# Sus scrofa NAXD (ATP-dependent (S)-NAD(P)H-hydrate dehydratase)

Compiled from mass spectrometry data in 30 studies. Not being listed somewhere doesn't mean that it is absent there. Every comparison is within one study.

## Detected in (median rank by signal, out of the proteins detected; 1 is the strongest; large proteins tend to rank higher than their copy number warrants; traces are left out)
* lung  no. 430 of 4600 (1 study)
* lung  no. 430 of 4200 (2 studies, 240 to 620)
* pancreas  no. 560 of 6000 (1 study)
* stomach pylorus  no. 400 of 3000 (1 study)
* left ventricle  no. 530 of 5000 (1 study)
* lung upper lobe  no. 430 of 2900 (1 study)
* lung lower lobe  no. 450 of 3200 (1 study)
* liver  no. 500 of 3700 (2 studies, 390 to 610)
* right ventricle  no. 630 of 5000 (1 study)
* sperm  no. 350 of 1500 (2 studies, 320 to 390)
* anterior pituitary cells  no. 730 of 6400 (1 study)
* caudate nucleus  no. 690 of 5100 (1 study)
* cerebral cortex  no. 670 of 4600 (1 study)
* skeletal muscle  no. 550 of 3000 (1 study)
* left atrium  no. 730 of 5200 (1 study)
* stomach fundus  no. 500 of 2400 (1 study)
* granulosa cells  no. 590 of 3100 (1 study)
* fermented sausage (Sus scrofa with Lactococcus lactis)  no. 470 of 1900 (1 study)
* right atrium  no. 790 of 5200 (1 study)
* sperm  no. 460 of 1700 (1 study)
* peripheral blood mononuclear cells  no. 600 of 2800 (1 study)
* heart left ventricle  no. 610 of 2400 (2 studies, 600 to 620)
* heart  no. 710 of 2400 (1 study)
* duodenum  no. 920 of 3500 (1 study)
* airway leukocytes  no. 780 of 2400 (1 study)
* kidney  no. 920 of 3300 (1 study)
* ileum  no. 990 of 3300 (1 study)
* vocal fold  no. 700 of 1600 (1 study)
* IPEC-J2 cells  no. 810 of 2000 (1 study)
* longissimus dorsi muscle  no. 1300 of 5100 (1 study)
* endometrium  no. 1300 of 5100 (1 study)
* breast  no. 920 of 2200 (1 study)
* heart  no. 740 of 1400 (1 study)
* IPEC-J2 cells (Sus scrofa with Salmonella enterica)  no. 980 of 2100 (1 study)
* jejunum  no. 1300 of 3500 (1 study)
* distal colon  no. 1700 of 3200 (1 study)
* cecum  no. 2000 of 3500 (1 study)
* proximal colon  no. 2100 of 3500 (1 study)

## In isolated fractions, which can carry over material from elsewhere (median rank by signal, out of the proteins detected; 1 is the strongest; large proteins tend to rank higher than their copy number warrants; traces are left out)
* liver, microsomes  no. 420 of 1800 (1 study)

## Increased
* blood plasma of female Yorkshire pigs depleted of abundant proteins, 36 h into the experiment; abdominal sepsis with early APRV vs sham laparotomy: 2.8-fold (n=4)

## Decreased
* skeletal muscle (tibialis cranialis) of 3.5-month-old pigs; Duchenne muscular dystrophy model (DMD exon 52 deletion) vs wild type: 1.7-fold (n=3)